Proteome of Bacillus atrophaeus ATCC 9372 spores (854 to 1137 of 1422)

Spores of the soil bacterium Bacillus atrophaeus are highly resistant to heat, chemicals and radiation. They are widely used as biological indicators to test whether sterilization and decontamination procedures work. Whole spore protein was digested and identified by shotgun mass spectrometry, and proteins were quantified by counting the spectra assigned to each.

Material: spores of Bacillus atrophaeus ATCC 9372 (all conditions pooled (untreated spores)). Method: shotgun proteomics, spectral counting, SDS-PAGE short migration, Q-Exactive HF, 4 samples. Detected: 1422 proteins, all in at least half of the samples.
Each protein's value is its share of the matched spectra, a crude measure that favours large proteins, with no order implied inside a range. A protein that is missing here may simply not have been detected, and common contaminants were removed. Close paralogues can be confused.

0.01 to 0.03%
- aroK – Shikimate kinase [A0ABM5M4A4]
- atpB – ATP synthase subunit a [A0ABN3ZEI7]
- atpC – ATP synthase epsilon chain [A0ABM5M298]
- BATR1942_00015 – DNA wielding protein mobile element region [A0ABN3Z7C0]
- BATR1942_00495 – ABC transporter ATP-binding protein [A0ABM5LT88]
- BATR1942_00610 – Spore coat protein C [A0ABM5LTD6]
- BATR1942_00805 – Inner membrane protein YgaP-like transmembrane domain-containing protein [A0ABN3Z5C4]
- BATR1942_00900 – RNA methyltransferase [A0ABM5LTN3]
- BATR1942_01015 – Aspartate phosphatase response regulator [A0ABM5LTV4]
- BATR1942_01505 – Transcriptional regulator [A0ABM5LTS6]
- BATR1942_01570 – Ca(2+)/H(+) antiporter [A0ABM5LTV8]
- BATR1942_01640 – Acetoin dehydrogenase E1 component TPP-dependent alpha subunit [A0ABN3Z5V3]
- BATR1942_01800 – Isomerase [A0ABN3Z5X2]
- BATR1942_01915 – Nucleoside triphosphate/diphosphate phosphatase [A0ABN3ZB24]
- BATR1942_01920 – ABC transporter ATP-binding protein [A0ABN3Z6U8]
- BATR1942_02060 – Putative tRNA (cytidine(34)-2'-O)-methyltransferase [A0ABM5LU44]
- BATR1942_02070 – YhbE [A0ABN3Z6F1]
- BATR1942_02390 – 1-acyl-sn-glycerol-3-phosphate acyltransferase [A0ABM5LUF7]
- BATR1942_02405 – Transporter or sensor [A0ABM5LUU9]
- BATR1942_02470 – Stress response protein, UspA family [A0ABM5LUC5]
- BATR1942_02520 – UPF0342 protein BATR1942_02520 [A0ABM5LU63]
- BATR1942_02625 – YtxH domain-containing protein [A0ABM5LUE9]
- BATR1942_02695 – Coproporphyrinogen III oxidase [A0ABM5LUM5]
- BATR1942_02750 – YhfM-like domain-containing protein [A0ABN3ZBG3]
- BATR1942_03145 – Nucleotide-binding protein BATR1942_03145 [A0ABN3Z7P7]
- BATR1942_03465 – Na+/H+ antiporter [A0ABN3ZA87]
- BATR1942_03470 – Aminopyrimidine aminohydrolase [A0ABM5LUY6]
- BATR1942_03520 – Outer spore coat protein (Insoluble fraction) [A0ABM5LUY9]
- BATR1942_03525 – Spore coat protein (Insoluble fraction) [A0ABM5LV10]
- BATR1942_03810 – YjlD [A0ABM5LV40]
- BATR1942_03855 – Response regulator aspartate phosphatase [A0ABM5LVQ4]
- BATR1942_04140 – Pyrroline-5-carboxylate reductase [A0ABN3ZAI9]
- BATR1942_04195 – Aminohydrolase [A0ABM5LV14]
- BATR1942_04420 – Integral inner membrane protein [A0ABN3ZAM6]
- BATR1942_04505 – YkzE [A0ABM5LVG6]
- BATR1942_04540 – Hydrolase [A0ABM5LW32]
- BATR1942_04640 – Positive regulator of sigma-B activity [A0ABN3Z8H6]
- BATR1942_04960 – 1-phosphofructokinase [A0ABM5LVM1]
- BATR1942_05040 – Hydrolase [A0ABN3ZAX2]
- BATR1942_05325 – DUF177 domain-containing protein [A0ABN3Z984]
- BATR1942_05340 – Uncharacterized N-acetyltransferase BATR1942_05340 [A0ABM5LVW8]
- BATR1942_05625 – YicC family protein [A0ABN3Z9C6]
- BATR1942_05700 – Stage V sporulation protein SpoVM [A0ABN3Z9D8]
- BATR1942_05960 – Flagellar motor switch protein FliN [A0ABN3Z8Y2]
- BATR1942_06140 – Riboflavin biosynthesis protein [A0ABM5LWB9]
- BATR1942_06355 – Malonyl CoA-acyl carrier protein transacylase [A0ABM5LWJ9]
- BATR1942_06510 – Uncharacterized protein [A0ABM5LWN2]
- BATR1942_07105 – Choline esterase [A0ABM5LX36]
- BATR1942_07155 – Propionyl-CoA carboxylase [A0ABM5LWY5]
- BATR1942_07175 – biotin carboxylase [A0ABM5LXE7]
- BATR1942_07265 – Aspartate phosphatase response regulator [A0ABN3ZCC1]
- BATR1942_08180 – Alpha/beta hydrolase fold protein [A0ABN3ZEI0]
- BATR1942_08380 – Glycosyltransferase [A0ABM5LXI7]
- BATR1942_08475 – Lyase/dioxygenase [A0ABM5LXH4]
- BATR1942_08755 – Dihydrofolate reductase [A0ABN3ZBY4]
- BATR1942_08800 – Glutathione peroxidase [A0ABM5LXW4]
- BATR1942_08975 – Phosphotransferase system enzyme IIA component [A0ABM5LXX6]
- BATR1942_09145 – Cytochrome b6 [A0ABM5LY05]
- BATR1942_09165 – Tetratricopeptide repeat protein [A0ABM5LXW7]
- BATR1942_09515 – Riboflavin synthase [A0ABM5LYC9]
- BATR1942_10005 – RNA polymerase sigma factor [A0ABN3ZBG1]
- BATR1942_10110 – Hydrolase [A0ABM5LYV6]
- BATR1942_10295 – High affinity arginine ABC transporter permease [A0ABN3ZAQ5]
- BATR1942_10450 – Geranyltranstransferase [A0ABN3ZFK4]
- BATR1942_10480 – Asp23/Gls24 family envelope stress response protein [A0ABN3ZDZ0]
- BATR1942_10585 – Sulfur transferase [A0ABM5LZA4]
- BATR1942_10695 – Piezosome subunit [A0ABN3ZBA1]
- BATR1942_10710 – Metal-binding hydrolase [A0ABM5LYQ9]
- BATR1942_10815 – serine-type D-Ala-D-Ala carboxypeptidase [A0ABM5LZE6]
- BATR1942_11005 – Membrane bound hydrolase [A0ABM5LZ18]
- BATR1942_11160 – Hydrolase [A0ABM5LYZ8]
- BATR1942_11570 – YrbG [A0ABM5LZH8]
- BATR1942_11685 – Morphogenetic protein associated with SpoVID [A0ABM5LZM1]
- BATR1942_11945 – dITP/XTP pyrophosphatase [A0ABM5LZL1]
- BATR1942_12100 – Glycolate oxidase subunit [A0ABM5LZQ0]
- BATR1942_12110 – Glyoxalase family protein [A0ABM5LZS7]
- BATR1942_12475 – Nucleic acid methyltransferase [A0ABM5LZT5]
- BATR1942_12635 – LysR family transcriptional regulator [A0ABM5LZW3]
- BATR1942_12690 – Bacillithiol system redox-active protein YtxJ [A0ABN3ZGP4]
- BATR1942_12740 – YtzB [A0ABM5M0D2]
- BATR1942_12880 – Nucleoside-diphosphate-sugar epimerase [A0ABN3ZER5]
- BATR1942_12915 – Hydrolase [A0ABM5LZZ2]
- BATR1942_13040 – Lysophospholipase L2 [A0ABM5M070]
- BATR1942_13615 – Two-component response regulator [A0ABN3ZC98]
- BATR1942_13805 – isochorismatase [A0ABM5M0K0]
- BATR1942_13810 – 2,3-dihydroxybenzoate-AMP ligase [A0ABN3ZDB6]
- BATR1942_14010 – Nuclease/nucleotidase/phosphoesterase [A0ABM5M0M4]
- BATR1942_14510 – Lipoprotein [A0ABN3ZF54]
- BATR1942_14680 – DNA 3'-5' helicase IV [A0ABN3ZG60]
- BATR1942_14700 – Thiol-disulfide oxidoreductase [A0ABM5M0U6]
- BATR1942_14875 – Acyltransferase [A0ABM5M1G0]
- BATR1942_15470 – Phosphotransferase [A0ABN3ZG24]
- BATR1942_15515 – Cell division protein FtsX [A0ABN3ZID1]
- BATR1942_15665 – Glycosyltransferase [A0ABM5M1T8]
- BATR1942_15780 – Mannose-6-phosphate isomerase [A0ABM5M1M9]
- BATR1942_15855 – GerKC1 [A0ABM5M1Q6]
- BATR1942_15885 – Ribose ABC transporter ribose-binding lipoprotein [A0ABM5M1U8]
- BATR1942_16035 – UDP-glucose 6-dehydrogenase [A0ABN3ZES7]
- BATR1942_16300 – Response regulator aspartate phosphatase [A0ABM5M287]
- BATR1942_16420 – Ribose-5-phosphate isomerase B [A0ABM5M268]
- BATR1942_16435 – Threonylcarbamoyl-AMP synthase [A0ABM5M256]
- BATR1942_16480 – Transporter [A0ABM5M204]
- BATR1942_16955 – Monooxygenase [A0ABM5M2J2]
- BATR1942_17120 – Methyltransferase [A0ABM5M2P1]
- BATR1942_17230 – Branched-chain-amino-acid aminotransferase [A0ABM5M2D0]
- BATR1942_17515 – ScoA [A0ABN3ZFS5]
- BATR1942_17895 – IolR [A0ABM5M347]
- BATR1942_17935 – Short chain dehydrogenase [A0ABM5M2U9]
- BATR1942_18285 – Regulator of YycFG [A0ABM5M327]
- BATR1942_18290 – histidine kinase [A0ABN3ZF03]
- BATR1942_18350 – Cyclic-di-AMP phosphodiesterase [A0ABM5M329]
- BATR1942_18560 – Site-specific DNA-binding protein [A0ABN3ZFH8]
- BATR1942_18705 – DNA-directed DNA polymerase [A0ABM5M3C9]
- BATR1942_18710 – Nucleoid-associated protein BATR1942_18710 [A0ABM5M394]
- BATR1942_19000 – 7,8-dihydroneopterin aldolase [A0ABN3ZGK9]
- BATR1942_19030 – Activator of protein kinase McsB [A0ABM5M3F7]
- BATR1942_19465 – DUF1343 domain-containing protein [A0ABM5M3P3]
- BATR1942_19490 – Sugar phosphotransferase enzyme II [A0ABM5M3S2]
- BATR1942_19585 – Sporulation killing factor biosynthesis and export [A0ABM5M3Y6]
- BATR1942_20050 – oligo-1,6-glucosidase [A0ABM5M4A6]
- BATR1942_20075 – Stress adaptation protein [A0ABM5M413]
- BATR1942_20140 – Glycine betaine ABC transporter (Permease) [A0ABM5M490]
- BATR1942_20200 – YcgI [A0ABM5M489]
- BATR1942_20470 – Cystine ABC transporter (ATP-binding protein) [A0ABM5M484]
- BATR1942_20570 – Amidohydrolase [A0ABM5M493]
- BATR1942_20680 – YncI copper-binding domain-containing protein [A0ABM5M4G1]
- BATR1942_20890 – Metabolite transporter [A0ABM5M4J4]
- cca – CCA-adding enzyme [A0ABN3ZEX5]
- coaE – Dephospho-CoA kinase [A0ABM5LZP8]
- corA – Magnesium transport protein CorA [A0ABM5LU64]
- dacA – Diadenylate cyclase [A0ABN3ZLC7]
- dinG – 3'-5' exonuclease DinG [A0ABN3ZB45]
- fabG – 3-ketoacyl-(Acyl-carrier-protein) reductase [A0ABM5LZX1]
- fni – Isopentenyl-diphosphate delta-isomerase [A0ABN3ZF24]
- ftsA – Cell division protein FtsA [A0ABM5LW25]
- galK – Galactokinase [A0ABM5M2A2]
- gidB – Ribosomal RNA small subunit methyltransferase G [A0ABM5M3D8]
- hslV – ATP-dependent protease subunit HslV [A0ABM5LWG7]
- ipk – 4-diphosphocytidyl-2-C-methyl-D-erythritol kinase [A0ABM5M399]
- ispF – 2-C-methyl-D-erythritol 2,4-cyclodiphosphate synthase [A0ABM5M3I9]
- lipM – Octanoyltransferase LipM [A0ABN3ZFJ4]
- menD – 2-succinyl-5-enolpyruvyl-6-hydroxy-3-cyclohexene-1-carboxylate synthase [A0ABN3ZD85]
- mgsA – Methylglyoxal synthase [A0ABM5LYA9]
- miaA – tRNA dimethylallyltransferase [A0ABN3ZA88]
- noc – Nucleoid occlusion protein [A0ABM5M398]
- panB – 3-methyl-2-oxobutanoate hydroxymethyltransferase [A0ABM5LXV9]
- pcp – Pyrrolidone-carboxylate peptidase [A0ABM5M421]
- pdxT – Pyridoxal 5'-phosphate synthase subunit PdxT [A0ABN3ZGK7]
- ppaX – Pyrophosphatase PpaX [A0ABN3ZEY2]
- prmA – Ribosomal protein L11 methyltransferase [A0ABM5LZ65]
- prpE – Bis(5'-nucleosyl)-tetraphosphatase PrpE [asymmetrical] [A0ABM5LV79]
- pth – Peptidyl-tRNA hydrolase [A0ABN3ZKI4]
- purT – Formate-dependent phosphoribosylglycinamide formyltransferase [A0ABN3ZM55]
- pxpA – 5-oxoprolinase subunit A [A0ABM5M4J7]
- rlmH – Ribosomal RNA large subunit methyltransferase H [A0ABM5M335]
- rpmE2 – Large ribosomal subunit protein bL31B [A0ABM5M075]
- rpsO – Small ribosomal subunit protein uS15 [A0ABM5LWG2]
- rpsR – Small ribosomal subunit protein bS18 [A0ABM5M3E8]
- rsbW – Serine-protein kinase RsbW [A0ABN3ZH76]
- rsmI – Ribosomal RNA small subunit methyltransferase I [A0ABM5M381]
- thiM – Hydroxyethylthiazole kinase [A0ABM5M2T7]
- tsaD – tRNA N6-adenosine threonylcarbamoyltransferase [A0ABM5LT82]
- uppP – Undecaprenyl-diphosphatase [A0ABM5M0N4]
- yajC – Preprotein translocase subunit YajC [A0ABN3ZCG4]

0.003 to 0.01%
- ade – Adenine deaminase [A0ABM5LVW2]
- argC – N-acetyl-gamma-glutamyl-phosphate reductase [A0ABM5LV04]
- aroQ – 3-dehydroquinate dehydratase [A0ABM5LYN1]
- BATR1942_00405 – PbpE [A0ABN3ZA57]
- BATR1942_01030 – Inner spore coat protein [A0ABM5LTJ9]
- BATR1942_01575 – YfkD-like protein [A0ABM5LTW2]
- BATR1942_01810 – YfhD [A0ABM5LTZ7]
- BATR1942_02170 – YhcM [A0ABM5LU36]
- BATR1942_02190 – Non specific extracellular endonuclease cleaving RNA and DNA [A0ABM5LU11]
- BATR1942_02210 – Oxidoreductase [A0ABN3Z949]
- BATR1942_02330 – Branched-chain amino acid transporter [A0ABM5LUT8]
- BATR1942_02345 – Acetyltransferase [A0ABN3Z633]
- BATR1942_02395 – FAD dependent oxidoreductase [A0ABM5LUB5]
- BATR1942_02960 – Spore germination protein [A0ABM5LUP5]
- BATR1942_03180 – Intracellular proteinase inhibitor BsuPI [A0ABM7DW39]
- BATR1942_03190 – Competence protein [A0ABM5LUV0]
- BATR1942_03260 – YjzC family protein [A0ABM5LUS6]
- BATR1942_03445 – (P)ppGpp synthetase [A0ABM5LUX4]
- BATR1942_03495 – Thiamine/molybdopterin biosynthesis ThiF/MoeB-like protein [A0ABN3Z9S9]
- BATR1942_03875 – Bacterial Pleckstrin homology domain-containing protein [A0ABM5LV48]
- BATR1942_04205 – DUF421 domain-containing protein [A0ABM5LVA9]
- BATR1942_04655 – DUF2187 domain-containing protein [A0ABM5LVB8]
- BATR1942_04755 – serine-type D-Ala-D-Ala carboxypeptidase [A0ABM5LVW7]
- BATR1942_04865 – UPF0180 protein BATR1942_04865 [A0ABM5LVP8]
- BATR1942_04905 – Molybdopterin molybdenumtransferase [A0ABM5LW08]
- BATR1942_04985 – 2-dehydropantoate 2-reductase [A0ABN3Z831]
- BATR1942_05005 – Transcriptional regulator [A0ABM5LW82]
- BATR1942_05185 – Peptidyl-prolyl cis-trans isomerase [A0ABM5LW02]
- BATR1942_05445 – Bacillopeptidase F [A0ABM5LVV3]
- BATR1942_06065 – Isoprenyl transferase [A0ABN3ZA01]
- BATR1942_07075 – CoA-binding protein [A0ABM5LWR8]
- BATR1942_08120 – Knr4/Smi1-like domain-containing protein [A0ABM5LY12]
- BATR1942_08360 – Activator of nitric oxide reductase [A0ABM5LXD0]
- BATR1942_08440 – DinB family protein [A0ABN3Z988]
- BATR1942_08700 – Transcriptional regulator (MarR family) protein [A0ABM5LXL1]
- BATR1942_09475 – serine-type D-Ala-D-Ala carboxypeptidase [A0ABM5LY36]
- BATR1942_10305 – YqiW [A0ABN3ZBV6]
- BATR1942_10395 – Glycerophosphoryl diester phosphodiesterase [A0ABM5LYK2]
- BATR1942_10440 – Methyltransferase with RNA binding domain [A0ABM5LYP9]
- BATR1942_10850 – DUF308 domain-containing protein [A0ABM5LYY5]
- BATR1942_10870 – DUF2624 domain-containing protein [A0ABM5LZ27]
- BATR1942_10960 – Cytidine deaminase [A0ABM5LZ42]
- BATR1942_10990 – YqfC [A0ABM5LZF1]
- BATR1942_11010 – GatB/YqeY domain-containing protein [A0ABN3ZAZ7]
- BATR1942_11030 – Ribosomal RNA small subunit methyltransferase E [A0ABN3ZFS1]
- BATR1942_11120 – Late competence protein ComER [A0ABN3ZBG6]
- BATR1942_11460 – PRC-barrel domain-containing protein [A0ABM5LZD8]
- BATR1942_11470 – Tetratricopeptide repeat family protein [A0ABM5LZ60]
- BATR1942_11490 – Recombination factor protein RarA [A0ABM5LZA5]
- BATR1942_11890 – Hydrolase [A0ABM5LZZ7]
- BATR1942_12035 – Fatty acid metabolism regulator protein [A0ABM5LZY3]
- BATR1942_12250 – Phosphoserine phosphatase [A0ABN3ZGJ0]
- BATR1942_12295 – Glyceraldehyde-3-phosphate dehydrogenase [A0ABM5M091]
- BATR1942_12685 – Bifunctional 3-deoxy-7-phosphoheptulonate synthase/chorismate mutase [A0ABM5M0F0]
- BATR1942_12700 – DUF948 domain-containing protein [A0ABN3ZBT0]
- BATR1942_12770 – Pullulanase [A0ABM5M058]
- BATR1942_13050 – Amino acid permease [A0ABM5M0G6]
- BATR1942_13135 – carbonic anhydrase [A0ABN3ZE89]
- BATR1942_13490 – Metal-dependent protease/peptidase [A0ABM5M0E6]
- BATR1942_13505 – YugO [A0ABM5M0N5]
- BATR1942_13555 – Hydrolase [A0ABM5M0S5]
- BATR1942_13650 – Monovalent cation/H+ antiporter subunit A [A0ABM5M0G2]
- BATR1942_13735 – DUF1694 domain-containing protein [A0ABM5M0X6]
- BATR1942_13975 – DUF86 domain-containing protein [A0ABM5M0P5]
- BATR1942_14310 – Ribonuclease [A0ABN3ZCS6]
- BATR1942_14350 – proline dehydrogenase [A0ABM5M146]
- BATR1942_14360 – Spore coat protein [A0ABN3ZF25]
- BATR1942_14415 – Two-component response regulator [A0ABM5M106]
- BATR1942_14420 – histidine kinase [A0ABM5M186]
- BATR1942_14705 – Cd(2+)-exporting ATPase [A0ABM5M105]
- BATR1942_15635 – YviA [A0ABM5M1G6]
- BATR1942_15895 – DUF3892 domain-containing protein [A0ABM5M216]
- BATR1942_15930 – Flavin reductase like domain-containing protein [A0ABM5M1U6]
- BATR1942_16175 – Nitrogen-regulated PII-like regulator protein [A0ABM5M1R3]
- BATR1942_16550 – Iron-sulfur-binding reductase [A0ABN3ZG55]
- BATR1942_16675 – YncE family protein [A0ABM5M2H5]
- BATR1942_16725 – YwhD family protein [A0ABN3ZEA0]
- BATR1942_17150 – Glycosyl transferase (General stress protein) [A0ABM5M2L6]
- BATR1942_17245 – Permease IIC component [A0ABM5M2N8]
- BATR1942_17255 – Probable licABCH operon regulator [A0ABM5M2B9]
- BATR1942_17335 – ABC membrane transporter (ATP-binding protein) required for cytochrome bd function [A0ABM5M2H7]
- BATR1942_17375 – Multiple sugar-binding transporter ATP-binding protein [A0ABN3ZJE3]
- BATR1942_17745 – Nucleoside permease [A0ABM5M315]
- BATR1942_17820 – ABC transporter ATP-binding protein [A0ABN3ZEC0]
- BATR1942_18020 – Gluconate permease [A0ABM5M2V7]
- BATR1942_18040 – Alkyl hydroperoxide reductase subunit F [A0ABM5M334]
- BATR1942_18205 – YycO [A0ABM5M314]
- BATR1942_18390 – Permease [A0ABN3ZFQ2]
- BATR1942_18850 – Translation initiation inhibitor [A0ABM5M3H0]
- BATR1942_19055 – PilT domain-containing protein [A0ABM5M3J4]
- BATR1942_19690 – ATP-binding teichoic acid transporter component [A0ABN3ZIT1]
- BATR1942_19815 – Proton/glutamate symport protein [A0ABM5M416]
- BATR1942_20120 – Toxic anion resistance protein [A0ABN3ZFU6]
- BATR1942_20350 – ABC transporter binding lipoprotein [A0ABN3ZGQ5]
- BATR1942_20530 – Spore germination receptor subunit [A0ABM5M4D5]
- BATR1942_20535 – Spore germination receptor subunit [A0ABM5M4J5]
- BATR1942_20565 – ABC transporter ATP-binding protein [A0ABN3ZKC2]
- BATR1942_20635 – Response regulator aspartate phosphatase [A0ABM5M528]
- BATR1942_21105 – RNA polymerase sigma factor SigB [A0ABM5M4L9]
- coaD – Phosphopantetheine adenylyltransferase [A0ABN3ZAN8]
- cobB – NAD-dependent protein deacetylase [A0ABN3ZBB2]
- cysI – Sulfite reductase [A0ABM5M115]
- fabH – Beta-ketoacyl-[acyl-carrier-protein] synthase III [A0ABN3Z6N6]
- hutP – Hut operon positive regulatory protein [A0ABM5M2Q0]
- ilvD – Dihydroxy-acid dehydratase [A0ABM5LXL3]
- menF – Isochorismate synthase MenF [A0ABN3ZGZ2]
- metE – 5-methyltetrahydropteroyltriglutamate--homocysteine methyltransferase [A0ABM5LVX2]
- msrB – Peptide methionine sulfoxide reductase MsrB [A0ABM5LXM9]
- mtrB – Transcription attenuation protein MtrB [A0ABM5LY06]
- murA – UDP-N-acetylglucosamine 1-carboxyvinyltransferase [A0ABM5M235]
- pheA – Prephenate dehydratase [A0ABM5LZE9]
- purC – Phosphoribosylaminoimidazole-succinocarboxamide synthase [A0ABM5LTP0]
- rbsK – Ribokinase [A0ABN3ZIC8]
- rnhC – Ribonuclease HIII [A0ABM7DWU9]
- rpmF – Large ribosomal subunit protein bL32 [A0ABM5LWB7]
- ruvB – Holliday junction branch migration complex subunit RuvB [A0ABM5LZR4]
- smpB – SsrA-binding protein [A0ABM5M134]
- sspP – Small, acid-soluble spore protein P [A0ABM5LX24]
- uvrC – UvrABC system protein C [A0ABM5LZI5]
- xseA – Exodeoxyribonuclease 7 large subunit [A0ABM5LYT0]